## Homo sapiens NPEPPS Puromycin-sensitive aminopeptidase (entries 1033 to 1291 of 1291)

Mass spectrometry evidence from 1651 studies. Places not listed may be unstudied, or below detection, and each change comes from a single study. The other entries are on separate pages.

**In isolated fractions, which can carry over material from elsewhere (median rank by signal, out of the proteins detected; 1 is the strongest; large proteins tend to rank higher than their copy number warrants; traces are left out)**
WI-26 fibroblasts, culture medium	#330 of 2000 (1 study)
urine, extracellular vesicles	#310 of 1700 (3 studies, 260 to 610)
adipocytes, culture medium	#300 of 1600 (1 study)
HEK293T cells, extracellular vesicles	#370 of 2300 (4 studies, 310 to 390)
Huh7 cells, culture medium	#290 of 1400 (1 study)
spinal cord, insoluble fraction	#200 of 690 (1 study)
NCI-H2081 cells, culture medium	#300 of 1400 (1 study)
iPSC-derived astrocytes, extracellular vesicles	#480 of 3600 (1 study)
MIA PaCa-2 cells, cell surface	#290 of 1300 (1 study)
T128 cells, cell surface	#420 of 2800 (1 study)
BxPC-3 cells, culture medium	#410 of 2600 (1 study)
PLB-985 cells, extracellular vesicles	#320 of 1500 (1 study)
pancreatic cancer cells, culture medium	#300 of 1300 (1 study)
A549 cells, early endosomes (Homo sapiens with Influenza A virus)	#710 of 7400 (1 study)
substantia nigra, neuromelanin granules	#350 of 1800 (1 study)
fibroblasts, culture medium	#310 of 1300 (1 study)
PLB-985 cells, extracellular vesicles (Homo sapiens with Aspergillus fumigatus)	#340 of 1500 (1 study)
PANC-1 cells, cell surface	#330 of 1400 (1 study)
MHCC97L cells, extracellular vesicles	#330 of 1500 (1 study)
mesenchymal stromal cells, extracellular vesicles	#410 of 2200 (1 study)
HIPEC cells, extracellular vesicles (Homo sapiens with Human betaherpesvirus 5)	#420 of 2300 (1 study)
U937 cells, culture medium	#400 of 2100 (1 study)
NCI-H358 tumoroids, extracellular matrix extract	#450 of 2500 (1 study)
cardiac progenitor cells, extracellular vesicles	#330 of 1300 (1 study)
HS-5 cells, culture medium	#400 of 1900 (1 study)
amniotic mesenchymal stem cells, culture medium	#280 of 970 (1 study)
iPSC-derived astrocytes, extracellular vesicles (Homo sapiens with JC polyomavirus)	#550 of 3600 (1 study)
MDA-MB-231 cells, extracellular vesicles	#320 of 1200 (3 studies, 300 to 330)
retinal pigment epithelium, mitochondria-enriched fraction	#600 of 4100 (1 study)
vascular smooth muscle cells, extracellular vesicles	#580 of 3900 (1 study)
MIHA cells, extracellular vesicles	#400 of 1800 (1 study)
16HBE14o- cells, microvesicles (Homo sapiens with Mycobacteroides abscessus)	#640 of 4500 (1 study)
HIPEC cells, extracellular vesicles	#450 of 2200 (1 study)
colorectal cancer organoids, culture medium	#580 of 3700 (1 study)
substantia nigra, synaptosomes	#310 of 1100 (1 study)
umbilical vein endothelial cells, mitochondria (Homo sapiens with Acinetobacter baumannii)	#490 of 2600 (1 study)
pancreatic cancer stem cells, culture medium	#370 of 1400 (1 study)
MHCCLM3 cells, extracellular vesicles	#380 of 1500 (1 study)
HepG2 cells, culture medium	#340 of 1100 (1 study)
MOLM-14 cells, extracellular vesicles	#560 of 2800 (1 study)
dental pulp stem cells, culture medium	#510 of 2300 (1 study)
H1299 cells, nuclear inclusions	#610 of 3300 (1 study)
RS4;11 cells, cell surface	#550 of 2600 (1 study)
16HBE14o- cells, microvesicles	#660 of 3800 (1 study)
HEK293T cells, lysosomes	#550 of 2600 (1 study)
HCC4018 cells, culture medium	#430 of 1500 (1 study)
PC-3 cells, membranes	#780 of 4600 (1 study)
HCT116 cells, nucleus	#750 of 4100 (2 studies, 540 to 960)
brain microvascular endothelial cells, extracellular vesicles	#560 of 2200 (2 studies, 300 to 820)
SHEP21N cells, membranes	#690 of 3200 (1 study)
Caco-2 cells, culture medium	#540 of 2000 (1 study)
brain white matter, myelin	#830 of 4600 (1 study)
middle frontal gyrus, membranes	#500 of 1700 (1 study)
KG-1a cells, SMA-resistant membranes	#640 of 2700 (1 study)
kidney organoids, extracellular matrix	#740 of 3500 (1 study)
MM.1S cells, cell surface	#680 of 2900 (1 study)
Jurkat cells, extracellular vesicles	#710 of 3100 (2 studies, 400 to 1000)
TOM-1 cells, cell surface	#630 of 2300 (1 study)
REH cells, cell surface	#640 of 2300 (1 study)
lung, soluble fraction	#650 of 2300 (1 study)
NB-EBC1 cells, plasma membrane	#990 of 5000 (1 study)
K562 cells, mitochondria	#840 of 3100 (1 study)
HEK293 cells, mitochondria	#1200 of 5200 (4 studies, 540 to 1900)
HEK293 cells, nucleoplasm	#950 of 3400 (1 study)
K562 cells, lysosomal insoluble fraction	#990 of 3600 (1 study)
NGP cells, plasma membrane	#1200 of 5500 (1 study)
BLaER1 cells, chromatin	#1200 of 4800 (1 study)
HEK293F cells, microsomes	#1000 of 3500 (1 study)
neuroblastoma xenograft, plasma membrane	#1200 of 4400 (1 study)
U2OS cells, mitochondria-enriched membranes	#1100 of 3900 (1 study)
MDA-MB-231 cells, membranes	#1200 of 4300 (1 study)
cerebral cortex, microvessels	#1600 of 6100 (1 study)

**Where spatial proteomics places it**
cytosol	U2OS cells, Flp-In 293 cells, HFFF2 cells, SGBS adipocytes, SGBS preadipocytes, THP-1 cells, iNeurons, HaCaT cells, iPSC-CMs, CFBE41o- cells, A549 cells

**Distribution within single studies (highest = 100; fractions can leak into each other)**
kidney cancer cell lines 100, pleura cancer cell lines 92, thyroid cancer cells 75, prostate cancer cell lines 75, down to bone cancer cell lines 36
LCC2 cells 100, MCF7 cells 79, HCC1954 cells 71, HCC1937 cells 69, down to HCC1569 cells 52
hepatic stellate cells 100, liver sinusoidal endothelial cells 80, Kupffer cells 53, hepatocytes 30
EBV B lymphoblastoid cells cell surface 100, BEL-1 cells cell surface 86, KOPN-8 cells cell surface 72, RS4;11 cells cell surface 39, down to SEM cells cell surface 11
T47D cells 100, HCC1937 cells 49, MCF7 cells 35, BT-20 cells 16, down to MDA-MB-415 cells 14
UT-7 cells 100, SET-2 cells 98, SD-1 cells 90, HEL92.1.7 cells 79, down to ML-2 cells 41
SK-MEL-1 cells 100, SH-4 cells 71, G-361 cells 58, SK-MEL-3 cells 54, down to RPMI-7951 cells 34
COR-L24 cells 100, TT cells 79, SU.86.86 cells 40, KYSE-270 cells 33
PL45 cells 100, MIA PaCa-2 cells 43, AsPC-1 cells 23, Hs 766T cells 20
SK-N-AS cells 100, HEK293T cells 81, CAL-33 cells 61, Jurkat cells 28
PLC/PRF/5 cells 100, SNU-387 cells 83, HepG2 cells 81, SNU-182 cells 75, down to Huh7 cells 46
MCF7 cells 100, A431 cells 99, NCI-H2030 cells 59, NCI-H1975 cells 57, down to SK-MEL-147 cells 30
U266 cells extracellular vesicles 100, MM.1S cells extracellular vesicles 61, H929 cells extracellular vesicles 10
Panc 10.05 cells 100, HPAC cells 75, SW1990 cells 40, MIA PaCa-2 cells 37, down to AsPC-1 cells 30
HepG2 cells 100, HEK293 cells 67, LNCaP cells 65, GAMG cells 65, down to Jurkat cells 20
PLC/PRF/5 cells 100, SNU-387 cells 82, HepG2 cells 81, SNU-182 cells 75, down to PH5CM-LTb1 cells 45
NCI-H1975 cells culture medium 100, NCI-H23 cells culture medium 79, NCI-H1437 cells culture medium 42
PANC-1 and stellate cell co-culture 100, PANC-1 cells 92, pancreatic stellate cells 9
JHOC-5 cells 100, CaOV3 cells 90, IGROV1 cells 64, A2780 cells 63, down to ES-2 cells 34
red blood cells 100, reticulocytes 83, bone marrow reticulocytes 34
fractions of neural stem cells: cytosol 100, whole 91, nucleus 25
MDA-MB-231 cells 100, MCF10A cells 61, BT-549 cells 49
fractions of HEK293T cells: whole 100, microsomes 72, REEP5-positive ER membrane vesicles 55
fractions of MDA-MB-231 cells: large extracellular vesicles 100, motile vesicles 92, blebbisomes 65, small extracellular vesicles 42

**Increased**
actinomycin D + nutlin-3a vs untreated — human A549 lung carcinoma cells (lysate) — 1.6x (n=3)
SARS-CoV-2 infection (24 h) vs mock — human Calu-3 cells — 1.9x (n=3)
day 70 vs day 0 of differentiation — human cerebral organoids derived from stem cells — 1.7x (n=4)
day 120 vs day 0 of differentiation — human cerebral organoids derived from stem cells — 1.8x (n=4)
differentiated cells vs stem cells — differentiated epithelial cells of human colon organoids grown in vitro vs stem cells of human colon organoids grown in vitro — 1.6x (n=3)
cortical organoids (IDMA medium) vs undifferentiated iPSCs — 10-week cortical organoids differentiated from human induced pluripotent stem cells vs human induced pluripotent stem cells (UCLiOO017-A-1 line) — 1.8x (n=3)
cortical organoids (BrainPhys medium) vs undifferentiated iPSCs — 10-week cortical organoids differentiated from human induced pluripotent stem cells vs human induced pluripotent stem cells (UCLiOO017-A-1 line) — 2x (n=3)
p62 knockdown vs control shRNA — cultured human cancer cells carrying mutant p53 R273H — 1.5x (n=2)
FBL knockdown vs scrambled control, 48 h — cultured human cells — 1.4x (n=3)
FBL knockdown vs scrambled control, 96 h — cultured human cells — 1.7x (n=3)
14 days of differentiation (PBS) vs undifferentiated — human neural stem cells differentiated in culture for 14 days vs human neural stem cells in culture — 1.5x (n=3)
3D bioreactor vs 2D plate culture, supermeres — conditioned medium of human DiFi colorectal cancer cells — 2.2x (n=3)
embryoid body differentiation vs undifferentiated stem cells — embryoid bodies differentiated from human HS980 embryonic stem cells vs human HS980 embryonic stem cells — 1.4x (n=3)
ADAM12S overexpression vs ZsGreen control — human H1688 small cell lung cancer cells stably expressing ZsGreen — 1.6x (n=3)
TM9SF2 knockdown vs non-targeting shRNA control — human H460 lung cancer cells — 1.5x (n=3)
gefitinib-resistant HCC827/GR vs parental HCC827 — human HCC827 lung adenocarcinoma cells — 1.9x (n=3)
TSPAN2 overexpression vs CD63 overexpression — extracellular vesicles from human HEK-293T cells — 1.7x (n=3)
MG132 vs DMSO in cysteine-free medium — human HEK293T cells — 1.7x (n=4)
14 days on 2D polystyrene vs day 0 — CD34-positive hematopoietic stem cells from mobilized peripheral blood of healthy donors, expanded in vitro — 1.7x (n=4)
day 12 of hepatogenic differentiation vs day 0 undifferentiated — human induced pluripotent stem cells undergoing hepatogenic differentiation — 1.8x (n=4)
day 12 of HC3X differentiation vs day 0 undifferentiated — human induced pluripotent stem cells undergoing hepatogenic differentiation — 1.9x (n=4)
day 20 of HC3X differentiation vs day 0 undifferentiated — human induced pluripotent stem cells undergoing hepatogenic differentiation — 1.8x (n=4)
ATRA (10 µM, 72 h) vs no ATRA, wild type — human HL-60 cells — 1.9x (n=2)
miR-940 overexpression vs control pre-miR transfection — human HT-1080 fibrosarcoma cells — 1.5x (n=4)
PHD2 and GSTP1 double knockout vs control — human HT29 colorectal cancer cells — 1.6x (n=3)
ionizing radiation-induced senescence vs proliferating cells — human hTERT RPE-1 retinal pigment epithelial cells — 1.6x (n=4)
day 7 vs day 0 of differentiation — human imBMEP-A immortalized bone marrow erythroid progenitor cells — 2.3x (n=8)
Ngn2-induced neurons (18 days) vs hiPSCs — human hiPSC-derived Ngn2-induced neurons vs human hiPSCs — 1.8x (n=2)
day 2 vs day 0 of neuronal differentiation — H9 human embryonic stem cells differentiating into induced neurons by NGN2 induction — 1.5x (n=2)
day 4 vs day 0 of neuronal differentiation — H9 human embryonic stem cells differentiating into induced neurons by NGN2 induction — 1.8x (n=2)
day 6 vs day 0 of neuronal differentiation — H9 human embryonic stem cells differentiating into induced neurons by NGN2 induction — 1.7x (n=2)
day 8 vs day 0 of neuronal differentiation — H9 human embryonic stem cells differentiating into induced neurons by NGN2 induction — 1.6x (n=2); this study has 2 more such comparisons
9 days of differentiation vs undifferentiated iPSCs — human iPSC-derived NGN2-induced glial-free excitatory neurons (igNeurons) differentiated from iPSCs — 1.7x (n=3)
day 40 neurons vs undifferentiated iPSCs — human iPSC-derived NGN2-induced glial-free excitatory neurons (igNeurons) differentiated from iPSCs — 2.1x (n=3)
day 7 of neuronal induction vs undifferentiated iPSCs — human iPSC-derived cells carrying doxycycline-inducible NGN2, cultured feeder-free — 1.7x (n=3)
day 17 of differentiation vs day 0 — human induced pluripotent stem cells differentiated into keratinocytes in culture — 2.1x (n=5)
day 10 of neuronal differentiation vs undifferentiated iPSCs — human KOLF2.1J iPSCs differentiated into neurons in culture — 1.9x (n=5)
day 14 of neuronal differentiation vs undifferentiated iPSCs — human KOLF2.1J iPSCs differentiated into neurons in culture — 2.2x (n=5)
day 21 of neuronal differentiation vs undifferentiated iPSCs — human KOLF2.1J iPSCs differentiated into neurons in culture — 2.2x (n=5)
day 28 of neuronal differentiation vs undifferentiated iPSCs — human KOLF2.1J iPSCs differentiated into neurons in culture — 2x (n=5)
ATP6V1E1 knockdown vs non-targeting control — lysosomes isolated by Lyso-IP from human K562 CRISPRi cells (total lysosomal extract) — 2.1x (n=3)
differentiation day 1 (24 h) vs proliferating myoblasts (day -1) — immortalized human KM155C25 skeletal muscle satellite cells — 1.4x (n=3)
differentiation day 2 (48 h) vs proliferating myoblasts (day -1) — immortalized human KM155C25 skeletal muscle satellite cells — 1.4x (n=3)
differentiation day 3 (72 h) vs proliferating myoblasts (day -1) — immortalized human KM155C25 skeletal muscle satellite cells — 1.5x (n=3)
differentiation day 4 (96 h) vs proliferating myoblasts (day -1) — immortalized human KM155C25 skeletal muscle satellite cells — 1.6x (n=3)
LNCaP prostate cancer cells vs benign RWPE-1 cells, both in MEM — human LNCaP prostate cancer cells vs human RWPE-1 benign prostate epithelial cells — 1.6x (n=3)
day 15 of differentiation vs day 0, wild type — human LUHMES cells differentiated towards neurons in culture — 1.6x (n=3)
STARD7 shRNA knockdown vs control shRNA — human MCF7 breast cancer cells — 1.7x (n=3)
palbociclib (7 days) vs DMSO, in serum-containing medium — human MDA-MB-231 breast cancer cells — 1.9x (n=2)
palbociclib (7 days) vs DMSO, serum-free medium for the last 24 h — human MDA-MB-231 breast cancer cells — 1.9x (n=3)
palbociclib (7 days) vs DMSO — serum-free culture medium of human MDA-MB-231 breast cancer cells — 1.7x (n=3)
MDA-MB-231 triple-negative breast cancer cells vs non-tumorigenic MCF-10A cells — human MDA-MB-231 breast cancer cells vs human MCF-10A breast epithelial cells — 1.6x (n=9)
radioresistant vs parental (radiosensitive) — human MDA-MB-231 triple-negative breast cancer cells — 1.5x (n=3)
CPYPP (10 µM, 24 h) vs untreated — human MDA-MB-435 cells — 1.6x (n=2)
100 nM crenolanib vs DMSO control — extracellular vesicles secreted by human MOLM-14 acute myeloid leukemia cells — 1.3x (n=3)
10 nM crenolanib plus 50 nM HPI-1 vs DMSO control — extracellular vesicles secreted by human MOLM-14 acute myeloid leukemia cells — 1.4x (n=3)
day 21 neural stem cells vs day 0 iPSCs — 3D neural stem cell spheroids derived from human SBAD2 iPSCs by neural induction vs human SBAD2 induced pluripotent stem cells — 1.6x (n=5)
RMC-7977 (168 h) vs DMSO — human PANC-1 pancreatic cancer cells — 1.7x (n=3)
sotorasib (5 days) vs DMSO — human pancreatic ductal adenocarcinoma cells — 1.5x (n=3)
PC3 prostate cancer cells vs benign RWPE-1 cells, both in MEM — human PC3 prostate cancer cells vs human RWPE-1 benign prostate epithelial cells — 4x (n=3)
day 3 vs day 0 of neuronal induction, 2D culture — human ReNcell neural stem cells differentiated into neurons — 1.4x (n=2)
day 8 vs day 0 of neuronal induction, 2D culture — human ReNcell neural stem cells differentiated into neurons — 1.7x (n=2)
day 18 vs day 0 of neuronal induction, 2D culture — human ReNcell neural stem cells differentiated into neurons — 1.9x (n=2)
palbociclib alone (enlarged) vs palbociclib plus Torin1 for 6 days — human RPE1 cells arrested in G1 with palbociclib — 1.4x (n=3)
differentiated vs undifferentiated, wild type — human SH-SY5Y neuroblastoma cells — 1.6x (n=3)
psoriatic lesional skin vs healthy skin — skin biopsies of human volunteers and psoriasis patients — 1.8x (n=5)
lesional vs normally looking skin of psoriasis patients — skin biopsies of human volunteers and psoriasis patients — 2x (n=5)
MZ1-resistant vs parental — human SUM159 breast cancer cells — 1.5x (n=4)

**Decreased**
EBV infection (4 days) vs uninfected — primary B cells isolated from human peripheral blood and cultured — 1.3x (n=3)
bone marrow (immature) reticulocytes vs circulating reticulocytes — human bone marrow reticulocytes vs human circulating reticulocytes isolated from peripheral blood — 2.3x (n=4)
active eosinophilic esophagitis vs controls without active disease — esophageal biopsies from people — 1.8x (n=15)
V8 protease (24 h) vs vehicle control — culture medium of human HaCaT keratinocytes — 2.4x (n=5)
MRPS27 knockout vs wild type — human HEK293 cells — 2.2x (n=4)
aneurysm tissue without thrombus vs control aorta — infrarenal abdominal aorta tissue from human adults — 1.7x (n=5)
passage 0 vs day 17 of differentiation — human induced pluripotent stem cells differentiated into keratinocytes in culture — 1.9x (n=5)
day 7 of differentiation vs day 0 iPSCs — human Ff-I01 iPSCs differentiated into hepatocyte-like cells in 2D culture — 1.7x (n=3)
day 9 of differentiation vs day 0 iPSCs — human Ff-I01 iPSCs differentiated into hepatocyte-like cells in 2D culture — 1.6x (n=3)
day 11 of differentiation vs day 0 iPSCs — human Ff-I01 iPSCs differentiated into hepatocyte-like cells in 2D culture — 1.9x (n=3)
day 13 of differentiation vs day 0 iPSCs — human Ff-I01 iPSCs differentiated into hepatocyte-like cells in 2D culture — 1.9x (n=3); this study has 2 more such comparisons
imatinib-resistant ImR vs parental K562, both drug-free — human K562 chronic myeloid leukemia cells and their imatinib-resistant derivative ImR — 1.7x (n=4)
hepatocellular carcinoma vs intrahepatic cholangiocarcinoma on normal liver — fresh-frozen tumour tissue from patients with liver or bile duct cancers — 1.8x (n=6)
FGF2 (24 h) vs control — human MCF-7 breast cancer cells — 1.5x (n=3)
fixed for 24 h (1) vs fresh — single human MDA cells — 1.6x (n=19)
interleukin-4 (M2a polarisation) vs M-CSF-only control — surface proteins of human monocyte-derived macrophages differentiated in culture from CD14+ blood monocytes — 1.7x (n=2)
long-term zinc treatment vs untreated — human PC-3 prostate cancer cells — 2x (n=3)
signet ring carcinoma cells vs non-cancerous epithelial cells — laser-microdissected cells from formalin-fixed prostate tissue of a patient with signet ring cell carcinoma — 1.6x (n=3)
oxaliplatin vs untreated, both with scramble siRNA — human SW620 colorectal cancer cells — 2x (n=3)
oxaliplatin vs untreated, both with OGT knockdown — human SW620 colorectal cancer cells — 2.8x (n=3)
TNF plus cycloheximide (24 h) vs before treatment — culture supernatant of human THP-1 cells — 2.1x (n=4)

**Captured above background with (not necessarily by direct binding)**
nanoparticle set B enrichment vs no nanoparticles — human cerebrospinal fluid peptides in the flow-through of mixed-mode anion exchange glycopeptide enrichment — 6.8x (n=2)
IL-12alpha co-IP vs empty vector, both UV-irradiated — co-immunoprecipitates from transfected human cells — 5.8x (n=3)
IL-23alpha co-IP vs empty vector, both UV-irradiated — co-immunoprecipitates from transfected human cells — 2.7x (n=3)
2E7 antibody pull-down vs control IgG pull-down, both with in situ crosslinking — antibody pull-downs from live cultured human cells — quantified only in 2E7 crosslinked (n=2)
NDUFA9 pull-down vs mitochondrial-targeted control, empty vector, DMSO — streptavidin pull-downs of mitochondrial fractions from human cultured cells expressing TurboID (BF) fusions — 2.3x (n=3)
BirA-ADAR1 p110 vs BirA-GFP, both poly(I:C) treated — BioID proximity-labeling pull-downs from human Flp-In T-REx 293 cells — quantified only in p110 poly(I:C) (n=3)
PARP10 pull-down vs control pull-down — His-PARP10 pull-downs from human HCT116 cell lysate — 2x (n=4)
wild-type iRhom2-3xHA pull-down vs GFP control — anti-HA immunoprecipitates from human HEK293 cells stably expressing GFP or HA-tagged mouse iRhom2 — 5.9x (n=3)
FLAG-RhoA induced with doxycycline vs no doxycycline — anti-FLAG pull-downs from human HEK293 cells stably expressing Gαq with doxycycline-inducible FLAG-RhoA — 3.1x (n=3)
10 µM P2:9 probe vs DMSO without probe — streptavidin pull-downs of probe-labeled proteins from HEK293 cell lysate — 9.7x (n=4, technical repeats)
10 µM P4:30 probe vs DMSO without probe — streptavidin pull-downs of probe-labeled proteins from HEK293 cell lysate — 2.1x (n=4, technical repeats)
alkyne probe ABP865 pull-down vs DMSO — streptavidin pull-downs of probe-labelled HEK293 cell lysate — 2.1x (n=3)
Ap3A photoaffinity probe with UV vs beads only — streptavidin pull-downs from human HEK293T cell lysate — 11x (n=3)
Ap3A photoaffinity probe vs control compound con-1 — streptavidin pull-downs from human HEK293T cell lysate — 9.9x (n=3)
Ap3A photoaffinity probe with UV vs without UV — streptavidin pull-downs from human HEK293T cell lysate — 4.2x (n=3)
probe CQ73 vs DMSO without probe — neutravidin pull-downs of click-biotinylated lysates from human HEK293T cells — 2.2x (n=2)
TMEM192-3xHA vs TMEM192-2xFLAG IP, in parental cells — lysosome immunoprecipitations from human 293T cells expressing tagged TMEM192 — quantified only in PAR HA LysoIP (n=4)
CQ83 probe vs no probe — streptavidin pull-downs from lysates of human HEK293T cells — 6.5x (n=2, technical repeats)
PRICKLE2 miniTurboID vs miniTurboID alone — streptavidin pull-downs of biotinylated proteins from human HEK293 T-REx cells expressing miniTurboID-V5 — 3.8x (n=5)
anti-FUS IP vs anti-Flag control IP, wild-type, RNase-treated lysate — immunoprecipitates from human induced pluripotent stem cells — quantified only in WT RNase FUS IP (n=3)
Flag-UBL3 pull-down vs Flag empty vector — anti-FLAG pull-downs from human MDA-MB-231 cells — 6.8x (n=3)
endocytosed biotinylated capture vs control capture, hypoxia — streptavidin pull-downs from patient-derived glioblastoma culture U3017MG — 4.7x (n=3)
HSP27 immunoprecipitation vs beads-only control — anti-HSP27 immunoprecipitations from human PC-3 prostate cancer cells — 2.2x (n=3)
HA-FLAG-CCNF pull-down vs HA-FLAG-TBC1D7 pull-down — anti-HA pull-downs from human SH-SY5Y cells stably expressing HA-FLAG-tagged proteins — 3x (n=3)
probe 1 vs Navtemadlin alone without probe — streptavidin-enriched proteins from human SJSA-1 cells photo-crosslinked with clickable probes — quantified only in Probe 1 (n=4)
probe 2 vs Navtemadlin alone without probe — streptavidin-enriched proteins from human SJSA-1 cells photo-crosslinked with clickable probes — quantified only in Probe 2 (n=4)
OB-b3 probe vs parent compound OB-b alone — streptavidin-type (NeutrAvidin) enrichment of probe-labelled proteins from human SJSA-1 cells — quantified only in probe (n=4)
probe PP-2 vs parent compound without probe — biotin-neutravidin enrichments of photo-crosslinked, clicked proteins from human SJSA-1 osteosarcoma cells — 2.5x (n=4)
biotin-labelled surface pull-down vs no-biotin control — surface-biotinylated proteins from human U-87 MG glioblastoma cells — quantified only in U87 biotin (n=3)
MX2-TurboID fusion vs TurboID released from MX2 (T2A control), no interferon — streptavidin pull-downs of biotinylated proteins from human U87-MG cells expressing doxycycline-induced MX2 constructs with TurboID — 2.1x (n=4)
MX2-TurboID fusion vs TurboID released from MX2 (T2A control), both infected with HSV-1 — streptavidin pull-downs of biotinylated proteins from human U87-MG cells expressing doxycycline-induced MX2 constructs with TurboID — 2.5x (n=4)

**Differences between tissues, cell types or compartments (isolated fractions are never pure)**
late vs early endosomes, infected without amphotericin B — Homo sapiens A549 cells — 2.9x higher (n=3)
density fraction 4 (endo-lysosomal-enriched EVs) vs fraction 1 (plasma membrane-enriched EVs) — extracellular vesicles isolated by density gradient from postmortem brain tissue of individuals with Alzheimer's disease — 1.9x lower (n=8)
density fraction 8 vs fraction 1 — extracellular vesicles isolated by density gradient from postmortem brain tissue of individuals with Alzheimer's disease — 2x lower (n=5)
nucleus vs cytosol, resting cells — Homo sapiens CD4+ T cells — 4.2x lower (n=3)
membrane/organelle fraction vs cytosol, resting cells — Homo sapiens CD4+ T cells — 3.2x lower (n=3)
isolated cerebral vessels vs bulk cortical tissue — cortical brain tissue of healthy adult humans — 7.5x lower (n=4)
nucleus vs cytoplasm in mock-infected cells — Homo sapiens cultured cells — 9.3x lower (n=4)
exomeres vs extracellular vesicle pellet, 3D culture — conditioned medium of human DiFi colorectal cancer cells — 2x higher (n=3)
supermeres vs extracellular vesicle pellet, 3D culture — conditioned medium of human DiFi colorectal cancer cells — 2.3x higher (n=3)
fibroblasts vs embryonic stem cells — Homo sapiens — 2x lower (n=3)
nuclear vs cytoplasmic fraction, mock-infected — Homo sapiens foreskin fibroblasts — 12x lower (n=3)
nuclear fraction vs cytoplasmic fraction — Homo sapiens HEK293F cells — 13x lower (n=4)
microsomes vs cell lysate — human HEK293T cells expressing cleavable epitope-tagged REEP5 — 1.4x lower (n=3)
microsomes vs cell lysate — human HEK293T cells expressing cleavable epitope-tagged SEC61b — 1.4x lower (n=3)
hepatic stellate cells vs hepatocytes — Homo sapiens — 3.5x higher (n=3)
HepG2 cells vs PH5CH hepatocytes — Homo sapiens — 1.6x higher (n=3)
Huh-7 Lunet hepatoma cells vs HEK293 cells — Homo sapiens — 3.5x lower (n=4)
KURAMOCHI vs CAOV3 cells — Homo sapiens — 1.9x lower (n=6)
liver sinusoidal endothelial cells vs hepatocytes — Homo sapiens — 2.7x higher (n=3)
low-density vs normal-density neutrophils, both from G-CSF-treated donors — Homo sapiens — 1.9x lower (n=6)
blood vessels vs alveoli — laser-microdissected formalin-fixed paraffin-embedded lung sections from people with idiopathic pulmonary fibrosis — 2.7x higher (n=3)
MCF-7 vs HEK293 cells — Homo sapiens — 1.6x lower (n=3)
MoVes vs small EVs — extracellular vesicles from human MDA-MB-231 breast cancer cells — 2.3x higher (n=3)
extracellular vesicle fraction vs soluble factor fraction — serum-free conditioned medium of human MRC5 lung fibroblasts — 4.8x lower (n=5)
nucleus vs whole cell input — human neural stem cells — 3.2x lower (n=4)
nucleus vs cytosol — human neural stem cells — 3.8x lower (n=4)
PC3 vs 22RV1 cells, both vehicle controls in full medium — Homo sapiens — 3.6x higher (n=2)
large EVs vs small EVs, both from non-demented controls — Homo sapiens prefrontal cortex — 27x higher (n=3, technical repeats)
subacromial bursa vs supraspinatus tendon — Homo sapiens — 1.6x lower (n=7)
small extracellular vesicles vs cell lysate — human SW480 colorectal cancer cells — 1.7x higher (n=3)
large extracellular vesicles vs cell lysate — human SW480 colorectal cancer cells — 2x higher (n=3)
small membrane-bound remnants vs cell lysate — human SW480 colorectal cancer cells — 1.7x higher (n=3)
large extracellular vesicles vs cell lysate — human SW620 colorectal cancer cells — 1.9x higher (n=3)
visceral vs subcutaneous adipose tissue — Homo sapiens — 1.9x higher (n=32)

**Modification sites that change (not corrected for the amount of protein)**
K163 acetylation (P55786): HDAC3 knockout with catalytically inactive HDAC3 vs wild type — human HAP1 cells — 1.3x lower (n=3)
K293 acetylation (P55786): HDAC3 knockout with catalytically inactive HDAC3 vs wild type — human HAP1 cells — 1.4x lower (n=3)
K730 acetylation (P55786): HDAC3 knockout with catalytically inactive HDAC3 vs wild type — human HAP1 cells — 1.7x lower (n=3)
S39 phosphorylation (P55786): 30 min anti-IgM stimulation vs unstimulated, both with DMSO solvent — human BL-2 Burkitt lymphoma cells — 1.8x higher (n=2)
S39 phosphorylation (P55786): 10% serum (10 min) vs untreated — human cardiac myocytes (HCM) in culture — 8.5x higher (n=4)
S39 phosphorylation (P55786): 10% serum (10 min) vs untreated — human DLD-1 cells — 8.2x higher (n=4)
S811 phosphorylation (P55786): 10% serum (10 min) vs untreated — human BT-474 cells — 5.4x lower (n=4)
S811 phosphorylation (P55786): 10% serum (10 min) vs untreated — human cardiac myocytes (HCM) in culture — 11x lower (n=4)